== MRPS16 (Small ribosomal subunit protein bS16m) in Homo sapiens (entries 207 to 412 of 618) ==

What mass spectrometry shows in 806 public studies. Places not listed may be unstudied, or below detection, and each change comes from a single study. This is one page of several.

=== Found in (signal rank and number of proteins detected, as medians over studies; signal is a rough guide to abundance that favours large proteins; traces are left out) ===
  HEK293T cells (Homo sapiens with Severe acute respiratory syndrome coronavirus 2)	rank 2200 of 5200 (1 study)
  bone marrow mesenchymal stem cells	rank 2600 of 7100 (1 study)
  A549-ACE2 cells	rank 2300 of 5700 (3 studies, 1900 to 2800)
  neural progenitor cells	rank 2600 of 7300 (3 studies, 1800 to 2800)
  SU.86.86 cells	rank 2800 of 7900 (1 study)
  KM12L4a cells	rank 2300 of 5600 (1 study)
  giant cell tumor of bone cells	rank 2600 of 7000 (1 study)
  MM6 cells	rank 2400 of 5900 (1 study)
  iPSC-derived endothelial cells	rank 2600 of 6700 (1 study)
  SET-2 cells	rank 2400 of 5900 (1 study)
  cardiac microtissue	rank 1800 of 3300 (1 study)
  OCI-AML5 cells	rank 2400 of 5900 (1 study)
  intestinal organoid monolayers (Homo sapiens with microbial community)	rank 2500 of 6300 (1 study)
  PL-21 cells	rank 2400 of 5700 (1 study)
  patient-derived glioblastoma cells	rank 2000 of 4100 (1 study)
  A549-ACE2 cells (Homo sapiens with Severe acute respiratory syndrome coronavirus 2)	rank 2400 of 5700 (3 studies, 2200 to 3000)
  SUM159PT cells	rank 2400 of 5500 (3 studies, 1800 to 3400)
  astrocytes (Homo sapiens with Human immunodeficiency virus 1 with Severe acute respiratory syndrome coronavirus 2)	rank 2400 of 5600 (1 study)
  A549 cells (Homo sapiens with Severe acute respiratory syndrome coronavirus 2)	rank 2000 of 4100 (4 studies, 1800 to 2400)
  primary hepatocytes	rank 2400 of 5400 (2 studies, 2200 to 2600)
  astrocytes (Homo sapiens with Severe acute respiratory syndrome coronavirus 2)	rank 2400 of 5600 (1 study)
  AML blasts	rank 2500 of 5800 (2 studies, 1800 to 3100)
  neurons	rank 2500 of 5800 (1 study)
  iPSC-derived podocytes	rank 1900 of 3400 (1 study)
  SW1990 cells	rank 2700 of 7000 (1 study)
  neutrophils	rank 1600 of 2500 (1 study)
  skeletal muscle	rank 1800 of 3100 (6 studies, 1300 to 2000)
  double-positive cells	rank 2500 of 5800 (1 study)
  Huh7 cells (Homo sapiens with SARS coronavirus)	rank 2600 of 6500 (1 study)
  podocytes	rank 1600 of 2400 (1 study)
  iPSC-derived astrocytes	rank 2700 of 6800 (4 studies, 1900 to 3500)
  NLF cells	rank 2000 of 3600 (1 study)
  liver sinusoidal endothelial cells	rank 2700 of 6800 (1 study)
  THP-1 cells	rank 2600 of 6100 (7 studies, 1100 to 4700)
  KG-1a cells	rank 2500 of 6000 (1 study)
  T-ALL cells	rank 2800 of 7500 (1 study)
  HaCaT cells (Homo sapiens with Human alphaherpesvirus 1)	rank 2700 of 6600 (1 study)
  acute myeloid leukemia cells	rank 2100 of 4300 (1 study)
  Calu-3 cells (Homo sapiens with Severe acute respiratory syndrome coronavirus 2)	rank 2800 of 7400 (3 studies, 2200 to 3700)
  SCC-25 cells	rank 1900 of 3300 (1 study)
  EOL-1 cells	rank 2500 of 5900 (1 study)
  H4 neuroglioma cells	rank 1900 of 3500 (1 study)
  A549 cells (Homo sapiens with Influenza A virus)	rank 2800 of 7100 (4 studies, 1900 to 3400)
  CHME3 cells	rank 2000 of 3800 (1 study)
  SNU-C5 cells (Homo sapiens with Escherichia coli)	rank 3200 of 9100 (1 study)
  vertebra	rank 2500 of 5700 (1 study)
  jejunal enteroids	rank 2700 of 6700 (1 study)
  H460 cells	rank 2700 of 6500 (1 study)
  OPM-2 cells	rank 3000 of 8100 (1 study)
  Caco-2 cells (Homo sapiens with Severe acute respiratory syndrome coronavirus 2)	rank 2300 of 4900 (3 studies, 2100 to 3100)
  HEL92.1.7 cells	rank 2500 of 5800 (1 study)
  iPSC-derived neurons	rank 2700 of 6600 (5 studies, 1900 to 3000)
  PSN1 cells	rank 3200 of 8900 (1 study)
  cultured adipocytes	rank 2600 of 6000 (1 study)
  intracellular in epithelial cells (Pseudomonas aeruginosa with Homo sapiens)	rank 2200 of 4200 (1 study)
  SW48 cells	rank 2000 of 3400 (1 study)
  H4 cells	rank 2400 of 5100 (1 study)
  CD8+ CAR-T cells	rank 2700 of 6400 (1 study)
  293T cells	rank 2500 of 5400 (2 studies, 2100 to 2900)
  HSMM-C3 cells	rank 2200 of 4100 (1 study)
  coronary artery endothelial cells	rank 2400 of 4800 (1 study)
  fibroblasts	rank 2800 of 6800 (3 studies, 1500 to 4500)
  RD cells (Homo sapiens with Enterovirus A71)	rank 1700 of 2600 (1 study)
  hepatocytes	rank 2400 of 4800 (4 studies, 2000 to 3000)
  Flp-In 293 cells	rank 3000 of 7700 (1 study)
  glioblastoma cells	rank 2500 of 5400 (4 studies, 790 to 3600)
  microglia	rank 2900 of 7200 (1 study)
  C3A cells	rank 2000 of 3400 (1 study)
  MDA-MB-231 cells	rank 2400 of 5000 (22 studies, middle half 2100 to 3000)
  293T cells (Homo sapiens with Severe acute respiratory syndrome coronavirus 2)	rank 3000 of 7600 (1 study)
  SK-HEP-1 cells	rank 2100 of 3600 (1 study)
  DLD-1 cells	rank 2400 of 4600 (7 studies, 1100 to 3100)
  urothelial tumor cells	rank 2100 of 3700 (1 study)
  RCC4 cells	rank 2800 of 6300 (1 study)
  OKF6/TERT1 cells	rank 2200 of 4100 (1 study)
  organotypic epidermis	rank 2800 of 6700 (1 study)
  lung	rank 3300 of 8800 (3 studies, 2500 to 5400)
  TIG-3 cells	rank 2800 of 6700 (1 study)
  SNU-C5 cells	rank 3100 of 8000 (1 study)
  umbilical vein endothelial cells	rank 2700 of 5900 (2 studies, 2100 to 3300)
  SK-N-BE(2)-C cells	rank 2400 of 4700 (1 study)
  bone marrow plasma cells	rank 2500 of 4900 (2 studies, 1100 to 3900)
  SKM-1 cells	rank 2700 of 6000 (1 study)
  right ventricle myocardium	rank 1800 of 2600 (1 study)
  urothelial tumoroids	rank 2200 of 3800 (1 study)
  Huh7 cells (Homo sapiens with Severe acute respiratory syndrome coronavirus 2)	rank 2700 of 5900 (2 studies, 2600 to 2800)
  endothelial cells	rank 2300 of 4300 (1 study)
  keratinocytes	rank 2500 of 4900 (1 study)
  NB4 cells	rank 2500 of 4900 (2 studies, 2400 to 2500)
  SaOS-2 cells	rank 2600 of 5400 (2 studies, 1000 to 4200)
  Expi293F cells	rank 2100 of 3400 (1 study)
  cultured cancer cells	rank 3300 of 8300 (1 study)
  hepatocyte-like cells	rank 2000 of 3300 (1 study)
  bone marrow mesenchymal stromal cells	rank 2500 of 4800 (2 studies, 1600 to 3400)
  enteroids	rank 2800 of 6300 (1 study)
  meibomian gland carcinoma cells	rank 2200 of 3800 (1 study)
  pelvis	rank 2600 of 5400 (1 study)
  451Lu cells	rank 2300 of 4000 (1 study)
  HT-1080 cells	rank 2500 of 5000 (5 studies, 1500 to 2700)
  CD34+ bone marrow cells	rank 2300 of 4100 (1 study)
  THP-1 cells (Homo sapiens with Semliki Forest virus)	rank 2500 of 4900 (1 study)
  tumor pericytes	rank 2700 of 5600 (1 study)
  Mono-Mac-6 cells	rank 2800 of 6000 (1 study)
  dermal fibroblasts	rank 2700 of 5700 (5 studies, 2100 to 4900)
  RKO cells	rank 3000 of 7000 (5 studies, 2800 to 4300)
  T-REx-293 cells	rank 3100 of 7100 (2 studies, 3000 to 3200)
  jejunal mucosa	rank 2900 of 6400 (1 study)
  astrocytes	rank 2700 of 5600 (1 study)
  MUTZ-3 cells	rank 2400 of 4200 (1 study)
  osteoblasts	rank 3100 of 7100 (1 study)
  KMS-34 cells	rank 2500 of 4700 (1 study)
  vertebra bone marrow	rank 2700 of 5400 (1 study)
  ERα-CALUX cells	rank 2500 of 4700 (1 study)
  C-28/I2 cells	rank 2300 of 3800 (1 study)
  N/TERT keratinocytes	rank 2500 of 4700 (1 study)
  luminal progenitor cells	rank 2800 of 5800 (1 study)
  skin fibroblasts	rank 3200 of 7300 (2 studies, 2800 to 3600)
  activated CD4+ T cells	rank 2200 of 3400 (1 study)
  pancreatic neuroendocrine neoplasm	rank 3100 of 7000 (1 study)
  thoracic aorta	rank 3100 of 6800 (1 study)
  HEL cells	rank 2800 of 5500 (1 study)
  liver metastasis	rank 3100 of 7000 (1 study)
  oral squamous cell carcinoma	rank 2500 of 4600 (1 study)
  ML-2 cells	rank 2900 of 5800 (1 study)
  neural stem cells	rank 3500 of 8400 (2 studies, 1600 to 5400)
  iPSC-derived myoblasts	rank 2900 of 5700 (1 study)
  right atrial appendage	rank 2400 of 3900 (1 study)
  HCC1937 cells	rank 2400 of 4100 (1 study)
  skin-derived mast cells	rank 2400 of 4100 (1 study)
  LGG275 astrocytoma cells	rank 2800 of 5300 (1 study)
  kidney organoids	rank 2300 of 3500 (1 study)
  induced regulatory T cells	rank 2300 of 3500 (1 study)
  A-498 cells	rank 3300 of 7400 (1 study)
  U-87 MG cells	rank 3400 of 7900 (2 studies, 3100 to 3800)
  peripheral blood mononuclear cells	rank 3200 of 6600 (1 study)
  SeAx cells	rank 2300 of 3500 (1 study)
  SK-N-SH cells (Homo sapiens with Severe acute respiratory syndrome coronavirus 2)	rank 2600 of 4600 (1 study)
  RC-K8 cells	rank 3400 of 7800 (1 study)
  hepatic progenitor cells	rank 2300 of 3400 (1 study)
  SK-MEL-239 cells	rank 2700 of 4700 (1 study)
  HFFF2 cells (Homo sapiens with Human betaherpesvirus 5)	rank 3200 of 6800 (1 study)
  OECM-1 cells	rank 3200 of 6700 (1 study)
  peripheral blood leukocytes	rank 2500 of 4100 (1 study)
  craniopharyngioma	rank 2900 of 5300 (1 study)
  SW480 and SW620 cells	rank 2400 of 3700 (1 study)
  RS4;11 cells	rank 3000 of 5800 (1 study)
  GAMG cells	rank 3300 of 7000 (2 studies, 3000 to 3600)
  iPSC-derived neuronal cells	rank 3500 of 7600 (1 study)
  HBEC3-KT cells	rank 2700 of 4600 (1 study)
  OVCAR-8 cells	rank 3100 of 6000 (1 study)
  skull	rank 2900 of 5100 (1 study)
  pancreatic islets	rank 3000 of 5800 (2 studies, 2800 to 3300)
  1321N1 cells	rank 4200 of 11000 (1 study)
  SK-MEL-28 cells	rank 3400 of 7000 (2 studies, 2100 to 4600)
  liver spheroids	rank 3100 of 5900 (1 study)
  jejunal enterocytes	rank 3200 of 6200 (1 study)
  telencephalic organoids	rank 3100 of 5900 (1 study)
  iPSC-derived cardiomyocyte differentiation culture	rank 2700 of 4400 (1 study)
  SK-OV-3 cells	rank 2700 of 4400 (2 studies, 2500 to 2800)
  placenta barrier model	rank 3400 of 7000 (1 study)
  iPSC-derived macrophages	rank 3500 of 7200 (2 studies, 2800 to 4200)
  exocrine pancreas	rank 3400 of 6700 (1 study)
  LX-2 cells	rank 3500 of 7300 (2 studies)
  BT-20 cells	rank 3200 of 6000 (2 studies, 1600 to 4800)
  DAOY cells	rank 3200 of 5900 (2 studies, 1800 to 4500)
  pheochromocytoma cells	rank 2500 of 3600 (1 study)
  A549-hACE2 cells	rank 3400 of 6700 (1 study)
  peripheral blood leukemia cells	rank 3100 of 5600 (3 studies, 3100 to 3700)
  skin	rank 2900 of 5000 (2 studies, 2700 to 3200)
  iPSC-derived dopaminergic neurons	rank 3900 of 8800 (1 study)
  hippocampus	rank 2700 of 4100 (1 study)
  iPSC-derived astrocytes (Homo sapiens with JC polyomavirus)	rank 3700 of 7600 (1 study)
  blastocyst	rank 3200 of 5800 (1 study)
  liver	rank 3100 of 5300 (9 studies, middle half 2900 to 3500)
  colorectal cancer organoids	rank 3400 of 6300 (2 studies, 3300 to 3400)
  bronchial epithelial cells	rank 2900 of 4600 (2 studies, 2300 to 3400)
  A549-hACE2 cells (Homo sapiens with Severe acute respiratory syndrome coronavirus 2)	rank 3500 of 6700 (1 study)
  pancreatic duct-like organoids	rank 3100 of 5200 (2 studies, 2900 to 3200)
  cerebral organoids	rank 3500 of 6800 (4 studies, 3000 to 5400)
  SK-N-BE(2) cells (Homo sapiens with Human alphaherpesvirus 3)	rank 3200 of 5600 (1 study)
  HFFF2 cells	rank 3500 of 6700 (1 study)
  temporal cortex	rank 3200 of 5300 (1 study)
  cardiac fibroblasts	rank 2700 of 3900 (1 study)
  KGN cells	rank 2800 of 4100 (1 study)
  UT-7 cells	rank 3300 of 5900 (1 study)
  MDA-MB-468 cells	rank 3200 of 5400 (4 studies, 1700 to 4200)
  kidney cortex	rank 3000 of 4600 (2 studies, 2200 to 3800)
  CaOV3 cells	rank 3100 of 5000 (1 study)
  mesenchymal stem cells	rank 3700 of 7200 (2 studies, 3000 to 4400)
  U937 cells	rank 3200 of 5400 (4 studies, 2300 to 3400)
  pelvis bone marrow	rank 3200 of 5500 (1 study)
  TT cells	rank 4000 of 8100 (1 study)
  MOLT-4 cells	rank 3300 of 5600 (2 studies, 3100 to 3500)
  brain microvascular endothelial cells	rank 3200 of 5300 (3 studies, 2900 to 3800)
  JJN-3 cells	rank 4100 of 8400 (1 study)
  kidney tubular epithelial cells	rank 4300 of 9200 (1 study)
  1BR3-hTERT cells	rank 3800 of 7400 (1 study)
  peripheral blood AML blasts	rank 3300 of 5500 (1 study)
  HFFF-TERT fibroblasts (Homo sapiens with Human betaherpesvirus 5)	rank 3700 of 7000 (2 studies, 3700 to 3800)
  A1847 cells	rank 3000 of 4400 (1 study)
  ovarian tumor	rank 3800 of 7300 (3 studies, 2700 to 4000)
  MCF7 and T47D cells	rank 3900 of 7400 (1 study)
  PNT1A cells	rank 3300 of 5300 (1 study)
  colon mucosa	rank 3200 of 4900 (1 study)
  monocyte-derived macrophages	rank 3000 of 4300 (5 studies, 2000 to 3800)
  THP-1 macrophages	rank 3400 of 5600 (3 studies, 2600 to 4800)